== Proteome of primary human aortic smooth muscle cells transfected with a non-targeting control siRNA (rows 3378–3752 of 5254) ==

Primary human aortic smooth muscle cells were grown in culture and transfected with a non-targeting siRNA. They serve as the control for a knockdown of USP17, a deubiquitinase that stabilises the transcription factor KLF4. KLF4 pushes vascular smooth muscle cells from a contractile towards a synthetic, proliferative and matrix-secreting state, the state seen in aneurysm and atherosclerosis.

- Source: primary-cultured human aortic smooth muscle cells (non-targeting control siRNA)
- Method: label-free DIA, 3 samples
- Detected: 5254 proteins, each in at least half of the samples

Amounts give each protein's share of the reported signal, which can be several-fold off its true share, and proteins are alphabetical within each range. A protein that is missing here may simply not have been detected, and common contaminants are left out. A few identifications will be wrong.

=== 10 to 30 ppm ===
Gene	Name
AAAS	Aladin
AACS	Acetoacetyl-CoA synthetase
AARS2	Alanine--tRNA ligase, mitochondrial
AARSD1	Alanyl-tRNA editing protein Aarsd1
ABCA6	ATP-binding cassette sub-family A member 6
ACAD11	Acyl-CoA dehydrogenase family member 11
ACTR10	Actin-related protein 10
ADARB1	Double-stranded RNA-specific editase 1
ADGRG6	Adhesion G-protein coupled receptor G6
ADO	2-aminoethanethiol dioxygenase
AGL	Glycogen debranching enzyme
AK4	Adenylate kinase 4, mitochondrial
ANAPC4	Anaphase-promoting complex subunit 4
ANAPC7	Anaphase-promoting complex subunit 7
ANKLE2	Ankyrin repeat and LEM domain-containing protein 2
ANLN	Anillin
ANO6	Anoctamin-6
ANTXR2	Anthrax toxin receptor 2
AP3B2	AP-3 complex subunit beta-2
APBB2	Amyloid beta precursor protein binding family B member 2
ARAF	Serine/threonine-protein kinase A-Raf
ARF6	ADP-ribosylation factor 6
ARHGAP21	Rho GTPase-activating protein 21
ARHGEF18	Rho guanine nucleotide exchange factor 18
ARID1A	AT-rich interactive domain-containing protein 1A
ARMC6	Armadillo repeat-containing protein 6
ARPIN	Arpin
ARSK	Arylsulfatase K
ATF2	Cyclic AMP-dependent transcription factor ATF-2
ATG9A	Autophagy-related protein 9A
ATP13A2	Polyamine-transporting ATPase 13A2
ATP4A	Potassium-transporting ATPase alpha chain 1
ATP6V1C1	V-type proton ATPase subunit C 1
B4GAT1	Beta-1,4-glucuronyltransferase 1
BABAM2	BRISC and BRCA1-A complex member 2
BACH1	Transcription regulator protein BACH1
BCL10	B-cell lymphoma/leukemia 10
BICD1	Protein bicaudal D homolog 1
BLOC1S1	Biogenesis of lysosome-related organelles complex 1 subunit 1
BOD1L1	Biorientation of chromosomes in cell division protein 1-like 1
BORCS5	BLOC-1-related complex subunit 5
BPNT1	3'(2'),5'-bisphosphate nucleotidase 1
BRCC3	Lys-63-specific deubiquitinase BRCC36
CALCOCO1	Calcium-binding and coiled-coil domain-containing protein 1
CAMSAP1	Calmodulin-regulated spectrin-associated protein 1
CAMSAP2	Calmodulin-regulated spectrin-associated protein 2
CAND2	Cullin-associated NEDD8-dissociated protein 2
CARS2	Probable cysteine--tRNA ligase, mitochondrial
CDC42EP3	Cdc42 effector protein 3
CDC42EP5	Cdc42 effector protein 5
CDC73	Parafibromin
CETN2	Centrin-2
CHAF1A	Chromatin assembly factor 1 subunit A
CHD2	Chromodomain-helicase-DNA-binding protein 2
CLASP1	CLIP-associating protein 1
CLIC3	Chloride intracellular channel protein 3
CLIP2	CAP-Gly domain-containing linker protein 2
CNPY4	Protein canopy homolog 4
CNRIP1	CB1 cannabinoid receptor-interacting protein 1
COA6	Cytochrome c oxidase assembly factor 6 homolog
COG6	Conserved oligomeric Golgi complex subunit 6
COPG2	Coatomer subunit gamma-2
COPS7B	COP9 signalosome complex subunit 7b
CORO7	Coronin-7
CPEB4	Cytoplasmic polyadenylation element-binding protein 4
CPSF4	Cleavage and polyadenylation specificity factor subunit 4
CREB1	Cyclic AMP-responsive element-binding protein 1
CRELD1	Protein disulfide isomerase CRELD1
CROCC	Rootletin
CRTC2	CREB-regulated transcription coactivator 2
CTBP2	C-terminal-binding protein 2
CTBS	Di-N-acetylchitobiase
CTNNBL1	Beta-catenin-like protein 1
CUL1	Cullin-1
CUL2	Cullin-2
CUL4A	Cullin-4A
CUX1	Homeobox protein cut-like 1
CXorf38	Uncharacterized protein CXorf38
CYTH3	Cytohesin-3
DAP3	Small ribosomal subunit protein mS29
DARS2	Aspartate--tRNA ligase, mitochondrial
DCAF13	DDB1- and CUL4-associated factor 13
DCTD	Deoxycytidylate deaminase
DCUN1D1	DCN1-like protein 1
DCUN1D3	DCN1-like protein 3
DDX24	ATP-dependent RNA helicase DDX24
DDX28	Probable ATP-dependent RNA helicase DDX28
DDX50	ATP-dependent RNA helicase DDX50
DERA	Deoxyribose-phosphate aldolase
DHX16	Pre-mRNA-splicing factor ATP-dependent RNA helicase DHX16
DIDO1	Death-inducer obliterator 1
DNAJB12	DnaJ homolog subfamily B member 12
DNLZ	DNL-type zinc finger protein
DNTTIP2	Deoxynucleotidyltransferase terminal-interacting protein 2
DOK1	Docking protein 1
DRAP1	Dr1-associated corepressor
DYNLT3	Dynein light chain Tctex-type 3
ECI1	Enoyl-CoA delta isomerase 1, mitochondrial
EFL1	Elongation factor-like GTPase 1
ELOA	Elongin-A
EMC3	ER membrane protein complex subunit 3
EML3	Echinoderm microtubule-associated protein-like 3
EPG5	Ectopic P granules protein 5 homolog
ERBIN	Erbin
ERMP1	Endoplasmic reticulum metallopeptidase 1
EVI5	Ecotropic viral integration site 5 protein homolog
EXOSC2	Exosome complex component RRP4
FAM120B	Constitutive coactivator of peroxisome proliferator-activated receptor gamma
FAM50A	Protein FAM50A
FARS2	Phenylalanine--tRNA ligase, mitochondrial
FBXL8	F-box/LRR-repeat protein 8
FBXO30	F-box only protein 30
FECH	Ferrochelatase, mitochondrial
FLT1	Vascular endothelial growth factor receptor 1
FLVCR2	Choline/ethanolamine transporter FLVCR2
FNBP1	Formin-binding protein 1
FOCAD	Focadhesin
FOXK2	Forkhead box protein K2
FSTL1	Follistatin-related protein 1
FYTTD1	UAP56-interacting factor
GATAD2B	Transcriptional repressor p66-beta
GATB	Glutamyl-tRNA(Gln) amidotransferase subunit B, mitochondrial
GCLM	Glutamate--cysteine ligase regulatory subunit
GLT8D1	Glycosyltransferase 8 domain-containing protein 1
GLUL	Glutamine synthetase
GNG10	Guanine nucleotide-binding protein G(I)/G(S)/G(O) subunit gamma-10
GOLGA5	Golgin subfamily A member 5
GPCPD1	Glycerophosphocholine phosphodiesterase GPCPD1
GSDME	Gasdermin-E
GSTM4	Glutathione S-transferase Mu 4
GTF3C5	General transcription factor 3C polypeptide 5
H2AX	Histone H2AX
H3C1	Histone H3.1
H3C15	Histone H3.2
HARS2	Histidine--tRNA ligase, mitochondrial
HDDC3	Guanosine-3',5'-bis(diphosphate) 3'-pyrophosphohydrolase MESH1
HINT2	Adenosine 5'-monophosphoramidase HINT2
HK2	Hexokinase-2
HMG20A	High mobility group protein 20A
HMGN4	High mobility group nucleosome-binding domain-containing protein 4
HPF1	Histone PARylation factor 1
HS1BP3	HCLS1-binding protein 3
HSDL1	Inactive hydroxysteroid dehydrogenase-like protein 1
HSDL2	Hydroxysteroid dehydrogenase-like protein 2
IKBKB	Inhibitor of nuclear factor kappa-B kinase subunit beta
IRS1	Insulin receptor substrate 1
IST1	IST1 homolog
ISY1	Pre-mRNA-splicing factor ISY1 homolog
ITCH	E3 ubiquitin-protein ligase Itchy homolog
JAK1	Tyrosine-protein kinase JAK1
KHDRBS3	KH domain-containing, RNA-binding, signal transduction-associated protein 3
KIF1A	Kinesin-like protein KIF1A
KIF1B	Kinesin-like protein KIF1B
KRAS	GTPase KRas
L3HYPDH	Trans-3-hydroxy-L-proline dehydratase
LANCL2	LanC-like protein 2
LCLAT1	Lysocardiolipin acyltransferase 1
LDAH	Lipid droplet-associated hydrolase
LEMD3	Inner nuclear membrane protein Man1
LONP2	Lon protease homolog 2, peroxisomal
LONRF3	LON peptidase N-terminal domain and RING finger protein 3
LRCH1	Leucine-rich repeat and calponin homology domain-containing protein 1
LTBP2	Latent-transforming growth factor beta-binding protein 2
MAP2K4	Dual specificity mitogen-activated protein kinase kinase 4
MAP4K4	Mitogen-activated protein kinase kinase kinase kinase 4
MAPRE2	Microtubule-associated protein RP/EB family member 2
MCCC1	Methylcrotonoyl-CoA carboxylase subunit alpha, mitochondrial
MEAK7	MTOR-associated protein MEAK7
MECP2	Methyl-CpG-binding protein 2
MEX3D	RNA-binding protein MEX3D
MFF	Mitochondrial fission factor
MLKL	Mixed lineage kinase domain-like protein
MMADHC	Cobalamin trafficking protein CblD
MMTAG2	Multiple myeloma tumor-associated protein 2
MNAT1	CDK-activating kinase assembly factor MAT1
MON2	Protein MON2 homolog
MOV10	Helicase MOV-10
MPDZ	Multiple PDZ domain protein
MPHOSPH6	M-phase phosphoprotein 6
MRPL1	Large ribosomal subunit protein uL1m
MRPL2	Large ribosomal subunit protein uL2m
MRPL21	Large ribosomal subunit protein bL21m
MRPS25	Small ribosomal subunit protein mS25
MRPS9	Small ribosomal subunit protein uS9m
MTA1	Metastasis-associated protein MTA1
MTMR2	Phosphatidylinositol-3,5-bisphosphate 3-phosphatase MTMR2
MTR	Methionine synthase
MVD	Diphosphomevalonate decarboxylase
MXRA7	Matrix-remodeling-associated protein 7
MYH11	Myosin-11
NAALADL2	Inactive N-acetylated-alpha-linked acidic dipeptidase-like protein 2
NAGPA	N-acetylglucosamine-1-phosphodiester alpha-N-acetylglucosaminidase
NAXD	ATP-dependent (S)-NAD(P)H-hydrate dehydratase
NBN	Nibrin
NCBP3	Nuclear cap-binding protein subunit 3
NDRG3	Protein NDRG3
NEDD4	E3 ubiquitin-protein ligase NEDD4
NEK1	Serine/threonine-protein kinase Nek1
NELFA	Negative elongation factor A
NF2	Merlin
NFATC3	Nuclear factor of activated T-cells, cytoplasmic 3
NGLY1	Peptide-N(4)-(N-acetyl-beta-glucosaminyl)asparagine amidase
NMNAT1	Nicotinamide/nicotinic acid mononucleotide adenylyltransferase 1
NOC3L	Nucleolar complex protein 3 homolog
NOL11	Nucleolar protein 11
NPEPL1	Probable aminopeptidase NPEPL1
NTAN1	Protein N-terminal asparagine amidohydrolase
NUDT15	Nucleotide triphosphate diphosphatase NUDT15
NUDT3	Diphosphoinositol polyphosphate phosphohydrolase 1
NUDT9	ADP-ribose pyrophosphatase, mitochondrial
NUP62	Nuclear pore glycoprotein p62
NXF1	Nuclear RNA export factor 1
OGFR	Opioid growth factor receptor
OSGEP	tRNA N6-adenosine threonylcarbamoyltransferase
P4HA3	Prolyl 4-hydroxylase subunit alpha-3
PABIR1	PPP2R1A-PPP2R2A-interacting phosphatase regulator 1
PARD3	Partitioning defective 3 homolog
PBXIP1	Pre-B-cell leukemia transcription factor-interacting protein 1
PDCL3	Phosducin-like protein 3
PDE4DIP	Myomegalin
PDHX	Pyruvate dehydrogenase protein X component, mitochondrial
PDXDC2P	Putative pyridoxal-dependent decarboxylase domain-containing protein 2
PDZD11	PDZ domain-containing protein 11
PHKA2	Phosphorylase b kinase regulatory subunit alpha, liver isoform
PI4K2A	Phosphatidylinositol 4-kinase type 2-alpha
PI4KA	Phosphatidylinositol 4-kinase alpha
PITPNA	Phosphatidylinositol transfer protein alpha isoform
PLAUR	Urokinase plasminogen activator surface receptor
PLEKHA2	Pleckstrin homology domain-containing family A member 2
PLSCR4	Phospholipid scramblase 4
PNO1	RNA-binding protein PNO1
POFUT1	GDP-fucose protein O-fucosyltransferase 1
POLDIP3	Polymerase delta-interacting protein 3
POLR2H	DNA-directed RNA polymerases I, II, and III subunit RPABC3
POLR3D	DNA-directed RNA polymerase III subunit RPC4
POLR3F	DNA-directed RNA polymerase III subunit RPC6
POP1	Ribonucleases P/MRP protein subunit POP1
POTEKP	Putative beta-actin-like protein 3
PPIC	Peptidyl-prolyl cis-trans isomerase C
PPME1	Protein phosphatase methylesterase 1
PPP1R10	Serine/threonine-protein phosphatase 1 regulatory subunit 10
PPP1R21	Protein phosphatase 1 regulatory subunit 21
PPP2R1B	Serine/threonine-protein phosphatase 2A 65 kDa regulatory subunit A beta isoform
PPP3R2	Calcineurin subunit B type 2
PPP4R3A	Serine/threonine-protein phosphatase 4 regulatory subunit 3A
PRKAA2	5'-AMP-activated protein kinase catalytic subunit alpha-2
PRKAG1	5'-AMP-activated protein kinase subunit gamma-1
PRPSAP1	Phosphoribosyl pyrophosphate synthase-associated protein 1
PSME3IP1	PSME3-interacting protein
PSMG2	Proteasome assembly chaperone 2
PTDSS2	Phosphatidylserine synthase 2
PTGES2	Prostaglandin E synthase 2
PTPRK	Receptor-type tyrosine-protein phosphatase kappa
PTPRM	Receptor-type tyrosine-protein phosphatase mu
PTTG1IP	Pituitary tumor-transforming gene 1 protein-interacting protein
PUS1	Pseudouridylate synthase 1 homolog
PXDC1	PX domain-containing protein 1
PYGL	Glycogen phosphorylase, liver form
RAB24	Ras-related protein Rab-24
RAB4A	Ras-related protein Rab-4A
RACGAP1	Rac GTPase-activating protein 1
RASA2	Ras GTPase-activating protein 2
RASA3	Ras GTPase-activating protein 3
RB1CC1	RB1-inducible coiled-coil protein 1
RBCK1	RanBP-type and C3HC4-type zinc finger-containing protein 1
RBM5	RNA-binding protein 5
RC3H1	Roquin-1
RER1	Protein RER1
RFC3	Replication factor C subunit 3
RHEB	GTP-binding protein Rheb
RIOK1	Serine/threonine-protein kinase RIO1
RIPK1	Receptor-interacting serine/threonine-protein kinase 1
RPE	Ribulose-phosphate 3-epimerase
RPP38	Ribonuclease P protein subunit p38
RPS19BP1	Active regulator of SIRT1
RPTOR	Regulatory-associated protein of mTOR
RTN4IP1	NAD(P)H oxidoreductase RTN4IP1, mitochondrial
RUFY1	RUN and FYVE domain-containing protein 1
RUFY2	RUN and FYVE domain-containing protein 2
SAMD4B	Protein Smaug homolog 2
SAMD9	Sterile alpha motif domain-containing protein 9
SBF1	Myotubularin-related protein 5
SCAMP1	Secretory carrier-associated membrane protein 1
SCO1	Protein SCO1 homolog, mitochondrial
SCRN2	Secernin-2
SDF2	Stromal cell-derived factor 2
SELENOS	Selenoprotein S
SEMA3C	Semaphorin-3C
SERPINB8	Serpin B8
SETD3	Actin-histidine N-methyltransferase
SGPP1	Sphingosine-1-phosphate phosphatase 1
SIPA1L1	Signal-induced proliferation-associated 1-like protein 1
SLC25A20	Mitochondrial carnitine/acylcarnitine carrier protein
SLC25A22	Mitochondrial glutamate carrier 1
SLC27A4	Long-chain fatty acid transport protein 4
SLC7A2	Cationic amino acid transporter 2
SMARCE1	SWI/SNF-related matrix-associated actin-dependent regulator of chromatin subfamily E member 1
SMTN	Smoothelin
SNAPC1	snRNA-activating protein complex subunit 1
SNX27	Sorting nexin-27
SNX30	Sorting nexin-30
SP100	Nuclear autoantigen Sp-100
SPIRE1	Protein spire homolog 1
SRBD1	S1 RNA-binding domain-containing protein 1
SRCAP	Helicase SRCAP
SRPK1	SRSF protein kinase 1
SRR	Serine racemase
STAMBP	STAM-binding protein
STX10	Syntaxin-10
SUDS3	Sin3 histone deacetylase corepressor complex component SDS3
SYNE2	Nesprin-2
SYNPO	Synaptopodin
SYNRG	Synergin gamma
SZRD1	SUZ RNA-binding domain-containing
TAF7	Transcription initiation factor TFIID subunit 7
TAF9	Transcription initiation factor TFIID subunit 9
TANC1	Protein TANC1
TAOK1	Serine/threonine-protein kinase TAO1
TAX1BP3	Tax1-binding protein 3
TBC1D13	TBC1 domain family member 13
TBC1D24	TBC1 domain family member 24
TBC1D2B	TBC1 domain family member 2B
TBCE	Tubulin-specific chaperone E
TBK1	Serine/threonine-protein kinase TBK1
TBL1XR1	F-box-like/WD repeat-containing protein TBL1XR1
TBL3	Transducin beta-like protein 3
TEX264	Testis-expressed protein 264
TFCP2	Alpha-globin transcription factor CP2
TIMM50	Mitochondrial import inner membrane translocase subunit TIM50
TIMM9	Mitochondrial import inner membrane translocase subunit Tim9
TM9SF1	Transmembrane 9 superfamily member 1
TMEM11	Transmembrane protein 11, mitochondrial
TMEM167A	Protein kish-A
TMEM205	Transmembrane protein 205
TMEM219	Insulin-like growth factor-binding protein 3 receptor
TP53I3	Quinone oxidoreductase PIG3
TPMT	Thiopurine S-methyltransferase
TPX2	Targeting protein for Xklp2
TRA2A	Transformer-2 protein homolog alpha
TRAPPC4	Trafficking protein particle complex subunit 4
TRAPPC9	Trafficking protein particle complex subunit 9
TRIAP1	TP53-regulated inhibitor of apoptosis 1
TRIM3	Tripartite motif-containing protein 3
TSFM	Elongation factor Ts, mitochondrial
TSSK6	Testis-specific serine/threonine-protein kinase 6
UBAP2	Ubiquitin-associated protein 2
UBASH3B	Ubiquitin-associated and SH3 domain-containing protein B
UBE2H	Ubiquitin-conjugating enzyme E2 H
UBR2	E3 ubiquitin-protein ligase UBR2
UHRF2	E3 ubiquitin-protein ligase UHRF2
UNC45A	Protein unc-45 homolog A
USP32	Ubiquitin carboxyl-terminal hydrolase 32
USP39	Ubiquitin carboxyl-terminal hydrolase 39
UST	Uronyl 2-sulfotransferase
UTP15	U3 small nucleolar RNA-associated protein 15 homolog
UTP20	Small subunit processome component 20 homolog
UTP25	U3 small nucleolar RNA-associated protein 25 homolog
UTP4	U3 small nucleolar RNA-associated protein 4 homolog
UTP6	U3 small nucleolar RNA-associated protein 6 homolog
VAMP3	Vesicle-associated membrane protein 3
VPS18	Vacuolar protein sorting-associated protein 18 homolog
VPS25	Vacuolar protein-sorting-associated protein 25
VPS28	Vacuolar protein sorting-associated protein 28 homolog
VPS36	Vacuolar protein-sorting-associated protein 36
VPS37B	Vacuolar protein sorting-associated protein 37B
WASH4P	Putative WAS protein family homolog 4
WASHC1	WASH complex subunit 1
WDR11	WD repeat-containing protein 11
WDR55	WD repeat-containing protein 55
WNK2	Serine/threonine-protein kinase WNK2
WRNIP1	ATPase WRNIP1
YARS2	Tyrosine--tRNA ligase, mitochondrial
YRDC	Threonylcarbamoyl-AMP synthase
ZFAND2B	AN1-type zinc finger protein 2B
ZMYND8	MYND-type zinc finger-containing chromatin reader ZMYND8